# GMEB1 Glucocorticoid modulatory element-binding protein 1, Homo sapiens [Q9Y692]

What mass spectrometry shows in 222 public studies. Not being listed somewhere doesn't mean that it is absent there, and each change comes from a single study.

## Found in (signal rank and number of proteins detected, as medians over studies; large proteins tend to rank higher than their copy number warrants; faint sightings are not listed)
* iPSC-derived midbrain progenitor cells: no. 610 of 6700 (1 study)
* germinal vesicle oocytes: no. 1200 of 6000 (1 study)
* 2-cell embryo: no. 1600 of 6100 (1 study)
* cardiac organoids: no. 1900 of 6600 (1 study)
* cultured breast cell line: no. 2300 of 6900 (1 study)
* SCaBER cells: no. 2000 of 5400 (1 study)
* Kasumi-1 cells: no. 1500 of 3000 (1 study)
* A2780 cells: no. 2400 of 7300 (1 study)
* skeletal muscle fibers: no. 1800 of 3200 (1 study)
* blastocyst: no. 2400 of 5800 (1 study)
* lymphoma cell lines: no. 3100 of 9100 (1 study)
* T-ALL cells: no. 2800 of 7500 (1 study)
* OECM-1 cells: no. 2700 of 6700 (1 study)
* NALM-6 cells: no. 3100 of 8100 (1 study)
* vertebra: no. 2600 of 5700 (1 study)
* embryoid bodies: no. 3500 of 9500 (1 study)
* conventional CD4+ T cells: no. 2000 of 3000 (1 study)
* memory T cells: no. 2800 of 5500 (1 study)
* monocyte-derived macrophages: no. 2900 of 5700 (1 study)
* regulatory T cells: no. 2100 of 3100 (1 study)
* CD4+CCR6+ T cells: no. 2700 of 5000 (1 study)
* 1321N1 cells: no. 4000 of 11000 (1 study)
* iPSC-derived cardiomyocytes: no. 4000 of 11000 (1 study)
* peripheral blood mononuclear cells: no. 3000 of 5900 (3 studies, 2800 to 3900)
* mammary epithelial and breast cancer cell lines: no. 2500 of 4300 (1 study)
* THP-1 macrophages: no. 3000 of 6000 (2 studies, 2800 to 3300)
* AMO-1 cells: no. 2900 of 5300 (1 study)
* MM.1S cells: no. 3100 of 6100 (6 studies, 2100 to 3800)
* LM2 cells: no. 3400 of 7400 (1 study)
* HFFF-TERT fibroblasts (Homo sapiens with Human betaherpesvirus 5): no. 3500 of 7800 (1 study)
* skin tumor: no. 3200 of 6500 (1 study)
* HFFF-TERT fibroblasts (Homo sapiens with human cytomegalovirus): no. 3100 of 5800 (1 study)
* neutrophils: no. 2900 of 5000 (1 study)
* THP-1 macrophages (Homo sapiens with Vaccinia virus): no. 3500 of 7200 (1 study)
* cerebral organoids: no. 3500 of 7300 (2 studies, 2600 to 4500)
* MOLT-4 cells: no. 3300 of 6100 (1 study)
* Merkel cell carcinoma xenograft tumor (Homo sapiens with Mus musculus): no. 4300 of 11000 (1 study)
* U937 cells: no. 3000 of 5200 (2 studies, 1800 to 4200)
* U2OS cells: no. 3700 of 8000 (5 studies, 2900 to 6400)
* medulloblastoma tumor: no. 3900 of 8300 (1 study)
* MD55A3 cells: no. 3700 of 7700 (1 study)
* HaCaT cells: no. 3300 of 5800 (1 study)
* HEK293T cells (Homo sapiens with Severe acute respiratory syndrome coronavirus 2): no. 3100 of 5200 (1 study)
* melanoma cells: no. 3700 of 7400 (1 study)
* naive T cells: no. 3200 of 5400 (1 study)
* HaCaT cells (Homo sapiens with Human alphaherpesvirus 1): no. 3300 of 5800 (1 study)
* DAOY cells: no. 3300 of 5900 (2 studies, 3300 to 3400)
* KM12SM cells: no. 3600 of 6700 (1 study)
* KYSE-270 cells: no. 4000 of 8300 (1 study)
* Ewing sarcoma cells: no. 3800 of 7300 (1 study)
* NCI-H660 cells: no. 4300 of 9500 (1 study)
* induced pluripotent stem cells: no. 3900 of 7900 (6 studies, 3200 to 5400)
* MCF-7 cells: no. 3600 of 6600 (7 studies, 2600 to 5100)
* hESC-derived organoids: no. 3800 of 7200 (1 study)
* medulloblastoma: no. 3900 of 7700 (2 studies, 3800 to 4000)
* pancreatic cancer cells: no. 3600 of 6300 (1 study)
* MV4-11 cells: no. 3900 of 7400 (3 studies, 1700 to 5400)
* iPSC-derived dopaminergic neurons: no. 4300 of 8800 (1 study)
* A375 cells: no. 4100 of 8000 (4 studies, 4000 to 4800)
* SW480 cells: no. 4000 of 7400 (6 studies, 3300 to 5800)
* HT-1080 cells: no. 4400 of 8900 (1 study)
* mobilized peripheral blood CD34+ cells: no. 4200 of 8300 (1 study)
* SK-N-BE(2) cells: no. 4000 of 7600 (1 study)
* K562 cells: no. 3900 of 7000 (13 studies, middle half 3200 to 4400)
* LS180 cells: no. 4900 of 11000 (1 study)
* MFM223 and MDA-MB-231 cells: no. 3900 of 6900 (1 study)
* blood neutrophils: no. 3300 of 5000 (1 study)
* HepG2 cells: no. 4000 of 7400 (2 studies, 1500 to 6500)
* Jurkat cells: no. 4000 of 7100 (8 studies, middle half 3700 to 4800)
* colorectal tumor: no. 4800 of 10000 (1 study)
* MDA-MB-231 cells: no. 4100 of 7500 (6 studies, 2100 to 5600)
* liver: no. 3900 of 6600 (2 studies, 3400 to 4300)
* OCI-Ly1 cells: no. 4300 of 7900 (1 study)
* pelvis: no. 3600 of 5400 (1 study)
* SUM159PT cells: no. 3800 of 6000 (2 studies, 3700 to 3900)
* KM12C cells: no. 4000 of 6800 (1 study)
* KBM-7 cells: no. 4300 of 7500 (1 study)
* A431 cells: no. 4400 of 8000 (2 studies, 3300 to 5500)
* Ramos cells: no. 4000 of 6600 (1 study)
* SH-SY5Y cells: no. 4800 of 9000 (4 studies, 4200 to 5000)
* THP-1 cells: no. 3900 of 6100 (6 studies, 1800 to 4500)
* HEK293T cells: no. 4300 of 7400 (15 studies, middle half 3000 to 4900)
* embryonic stem cells: no. 4500 of 8100 (4 studies, 4300 to 4800)
* fibroblasts: no. 4300 of 7200 (2 studies, 4000 to 4600)
* MDA-MB-231-LM2 cells: no. 3800 of 5600 (1 study)
* PANC-1 cells: no. 4600 of 8200 (2 studies, 4100 to 5100)
* HCT116 cells: no. 4300 of 7300 (12 studies, middle half 3500 to 4600)
* trophectoderm-like cells: no. 4700 of 8600 (1 study)
* ARPE-19 cells: no. 4600 of 8300 (1 study)
* LP-1 cells: no. 4600 of 8100 (1 study)
* leukemic stem/progenitor cells: no. 4500 of 7800 (1 study)
* Ishikawa cells: no. 4200 of 6800 (1 study)
* Flp-In T-REx 293 cells: no. 4700 of 8300 (1 study)
* fibroblasts (Homo sapiens with Human betaherpesvirus 5): no. 4300 of 6900 (1 study)
* JeKo-1 cells: no. 3900 of 5500 (1 study)
* prostate cancer cells: no. 5100 of 9600 (1 study)
* MEL202 R625G-DEG cells: no. 4600 of 7900 (1 study)
* SEM cells: no. 4700 of 8100 (1 study)
* DLD-1 cells: no. 5100 of 9300 (2 studies, 4800 to 5300)
* A549 cells: no. 4700 of 8100 (2 studies, 3800 to 5600)
* MIA PaCa-2 cells: no. 4200 of 6500 (2 studies, 4000 to 4500)
* SK-MEL-28 cells: no. 5500 of 11000 (1 study)
* CD8+ CAR-T cells: no. 4200 of 6400 (1 study)
* HAP1 cells: no. 4500 of 7100 (4 studies, 4000 to 5700)
* OPM-2 cells: no. 4800 of 8100 (1 study)
* EA.hy926 cells: no. 4700 of 7900 (2 studies, 4600 to 4900)
* LPS141 cells: no. 4300 of 6600 (1 study)
* osteosarcoma cells: no. 4500 of 7100 (1 study)
* Huh7 cells: no. 5100 of 9000 (2 studies, 3500 to 6600)
* A673 cells: no. 4200 of 6300 (1 study)
* A549-ACE2 cells (Homo sapiens with Severe acute respiratory syndrome coronavirus 2): no. 4200 of 6300 (1 study)
* SW620 cells: no. 4600 of 7300 (2 studies, 4300 to 4900)
* RKO cells: no. 4600 of 7300 (1 study)
* HEK293 cells: no. 4800 of 8000 (10 studies, middle half 4600 to 5100)
* HT-29 cells: no. 5300 of 9400 (2 studies, 4800 to 5700)
* MDA-MB-468 cells: no. 5100 of 8800 (2 studies, 4200 to 5900)
* SNU-C5 cells: no. 4800 of 8000 (1 study)
* giant cell tumor of bone cells: no. 4600 of 7000 (1 study)
* neural progenitor cells: no. 4500 of 6700 (2 studies, 4000 to 4900)
* SNU-C5 cells (Homo sapiens with Escherichia coli): no. 5200 of 9100 (1 study)
* Calu-3 cells (Homo sapiens with Severe acute respiratory syndrome coronavirus 2): no. 4700 of 7400 (1 study)
* BT-549 cells: no. 4800 of 7500 (1 study)
* A549 cells (Homo sapiens with Influenza A virus): no. 5100 of 8600 (1 study)
* NCI-H929 cells: no. 5200 of 8500 (1 study)
* LNCaP AI cells: no. 4600 of 6700 (1 study)
* NCI-H1568 cells: no. 4800 of 7200 (1 study)
* foreskin fibroblasts: no. 5300 of 9000 (1 study)
* iPSC-derived cardiac cells: no. 4700 of 6800 (1 study)
* Mast97 cells: no. 5300 of 8700 (1 study)
* HUVEC: no. 4900 of 7500 (2 studies, 4000 to 5900)
* RC-K8 cells: no. 5100 of 7800 (1 study)
* iPSC-derived neural cells: no. 5300 of 8300 (1 study)
* CD34+ hematopoietic stem/progenitor cells: no. 4900 of 7000 (1 study)
* 1BR3-hTERT cells: no. 5100 of 7400 (1 study)
* BLM cells: no. 5200 of 7700 (1 study)
* colon organoids: no. 5200 of 7500 (1 study)
* pancreatic tumor: no. 5300 of 7600 (1 study)
* SK-MEL-147 cells: no. 5400 of 8000 (1 study)
* JJN-3 cells: no. 5600 of 8400 (1 study)
* MAST109 cells: no. 5700 of 8700 (1 study)
* induced neurons: no. 5300 of 7600 (3 studies, 1100 to 6800)
* KCNR cells: no. 5800 of 8700 (1 study)
* cultured cancer cells: no. 5700 of 8300 (1 study)
* aortic endothelial cells: no. 6000 of 8600 (1 study)
* PC-3 cells: no. 6200 of 9000 (1 study)
* iPSC-derived macrophages: no. 6200 of 9100 (1 study)
* LNCaP cells: no. 6100 of 8800 (1 study)
* ovarian tumor: no. 6200 of 8900 (1 study)

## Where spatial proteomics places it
* nucleus: NCI-H1568 cells, NCI-H1975 cells, NCI-H2009 cells, NCI-H727 cells, U2OS cells
* nucleosol: HCC827 cells, MCF7 cells, NCI-H322 cells

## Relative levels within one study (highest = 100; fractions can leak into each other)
* bone cancer cell lines 100, endometrium cancer cell lines 76, haematopoietic and lymphoid cancer cell lines 74, esophagus cancer cell lines 68, down to biliary tract cancer cell lines 33
* RPMI-7951 cells 100, A375 cells 81, SK-MEL-1 cells 57, G-361 cells 49, down to SK-MEL-3 cells 34
* KYSE-270 cells 100, TT cells 28, SU.86.86 cells 24, COR-L24 cells 23

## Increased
* human 22Rv1 prostate cancer cells | PeS-9 (4 µM, 48 h) vs DMSO vehicle | quantified only in PeS-9 48 h (n=3)
* H9 human embryonic stem cells differentiating into induced neurons by NGN2 induction | day 4 vs day 0 of neuronal differentiation | 1.3-fold (n=2)
* H9 human embryonic stem cells differentiating into induced neurons by NGN2 induction | day 6 vs day 0 of neuronal differentiation | 1.5-fold (n=2)
* H9 human embryonic stem cells differentiating into induced neurons by NGN2 induction | day 8 vs day 0 of neuronal differentiation | 1.5-fold (n=2)
* H9 human embryonic stem cells differentiating into induced neurons by NGN2 induction | day 10 vs day 0 of neuronal differentiation | 1.4-fold (n=2)
* H9 human embryonic stem cells differentiating into induced neurons by NGN2 induction | day 12 vs day 0 of neuronal differentiation | 1.4-fold (n=2)

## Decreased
* human A549 lung carcinoma cells | cisplatin vs dimethylformamide vehicle | 1.8-fold (n=5)
* primary B cells isolated from human peripheral blood and cultured | EBV infection (2 days) vs uninfected | 1.5-fold (n=3)
* primary B cells isolated from human peripheral blood and cultured | EBV infection (4 days) vs uninfected | 2.2-fold (n=3)
* primary B cells isolated from human peripheral blood and cultured | EBV infection (7 days) vs uninfected | 2.2-fold (n=3)
* primary B cells isolated from human peripheral blood and cultured | EBV infection (14 days) vs uninfected | 2.1-fold (n=3)
* primary B cells isolated from human peripheral blood and cultured | EBV infection (28 days) vs uninfected | 2.6-fold (n=3)
* 10-week cortical organoids differentiated from human induced pluripotent stem cells vs human induced pluripotent stem cells (UCLiOO017-A-1 line) | cortical organoids (IDMA medium) vs undifferentiated iPSCs | quantified only in iPSC (n=3)
* patient-derived GNS166 glioma stem cells cultured as adherent neural stem cell cultures | 5 µM FRB44 vs untreated | 4.7-fold (n=4)
* human HEK293T cells | cPDS vs untreated | 2-fold (n=5)
* NP-40-insoluble fraction of human IMR90 lung fibroblasts | replicative senescent vs proliferative | 1.6-fold (n=4)
* NP-40-soluble fraction of human IMR90 lung fibroblasts | replicative senescent vs proliferative, both ATP-supplemented | 1.6-fold (n=4)
* total lysate of human IMR90 lung fibroblasts | replicative senescent vs proliferative | 1.7-fold (n=4)
* proliferative early-passage human IMR90 lung fibroblasts | Inflachromene (5 days) vs untreated | 2.2-fold (n=3)
* proliferative early-passage human IMR90 lung fibroblasts | serum starvation (0.01% FBS, 1 day) vs complete medium | 1.8-fold (n=3)
* human iPSC-derived cells carrying doxycycline-inducible NGN2, cultured feeder-free | day 7 of neuronal induction vs undifferentiated iPSCs | 1.6-fold (n=3)
* human iPSC-derived cells carrying doxycycline-inducible NGN2, cultured feeder-free | day 14 of neuronal induction vs undifferentiated iPSCs | 1.6-fold (n=3)
* human Ff-I01 iPSCs differentiated into hepatocyte-like cells in 2D culture | day 11 of differentiation vs day 0 iPSCs | 1.4-fold (n=3)
* human Ff-I01 iPSCs differentiated into hepatocyte-like cells in 2D culture | day 13 of differentiation vs day 0 iPSCs | 1.7-fold (n=3)
* human Ff-I01 iPSCs differentiated into hepatocyte-like cells in 2D culture | day 17 of differentiation vs day 0 iPSCs | 3.4-fold (n=2)
* human Ff-I01 iPSCs differentiated into hepatocyte-like cells in 2D culture | day 21 of differentiation vs day 0 iPSCs | 3.2-fold (n=3)
* human K562 leukemia cells | CDS2 knockout vs control sgRNA | 1.5-fold (n=4)
* human MDA-MB-231 breast cancer cells | palbociclib (7 days) vs DMSO, in serum-containing medium | 1.8-fold (n=2)
* human MDA-MB-231 breast cancer cells | palbociclib (7 days) vs DMSO, serum-free medium for the last 24 h | 1.7-fold (n=3)
* human PC3 prostate cancer cells vs human RWPE-1 benign prostate epithelial cells | PC3 prostate cancer cells vs benign RWPE-1 cells, both in MEM | quantified only in RWPE-1 MEM (n=3)
* human ReNcell neural stem cells differentiated into neurons | day 8 vs day 0 of neuronal induction, 2D culture | 1.6-fold (n=2)
* human ReNcell neural stem cells differentiated into neurons | day 18 vs day 0 of neuronal induction, 2D culture | 1.9-fold (n=2)
* human SH-SY5Y neuroblastoma cells | differentiation for 10 days vs undifferentiated, wild type | 1.9-fold (n=3)
* human naive pluripotent stem cells differentiated in 2D culture toward trophectoderm | 2% DMSO vs N2B27 medium without DMSO | 1.6-fold
* human WI-38 fibroblast cells | aging vs control | 2.2-fold

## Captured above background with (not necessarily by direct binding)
* biotinylated DNA pull-downs from nuclear extracts of human glioblastoma stem cells | IQGAP3 promoter region 2 DNA pull-down vs control pull-down | quantified only in promoter region 2 (n=2)
* streptavidin pull-downs from human HEK293T cells transiently expressing BirA* fusion proteins | BirA*-CoREST1 pull-down vs BirA*-NLS | 2.7-fold (n=3)
* streptavidin pull-downs from human HEK293T cells transiently expressing BirA* fusion proteins | BirA*-PHF21A pull-down vs BirA*-NLS | 17-fold (n=3)
* streptavidin pull-downs of biotinylated proteins from human HEK293T cells expressing miniTurbo fusions | ZNF746 miniTurbo pull-down (DMSO) vs NLS-miniTurbo control | quantified only in ZNF746 DMSO (n=3)
* streptavidin pull-downs of biotinylated proteins from human MRC-5/hTERT lung fibroblasts expressing TurboID fusions | IRF9-TurboID vs TurboID-GFP, both with IFN-α2 for 120 min | quantified only in IRF9 120 min (n=3)
* neutravidin pull-downs of biotinylated proteins from human NB4 cells expressing BirA ligase | C/EBPα p30-BirA vs BirA alone | 3-fold (n=4)

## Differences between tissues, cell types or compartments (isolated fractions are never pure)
* human neural stem cells | nucleus vs cytosol | 1.6-fold lower (n=4)

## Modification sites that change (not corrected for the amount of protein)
* T373 phosphorylation (Q9Y692): human BL-2 Burkitt lymphoma cells | 30 min anti-IgM stimulation vs unstimulated, both with DMSO solvent | 1.7-fold lower (n=2)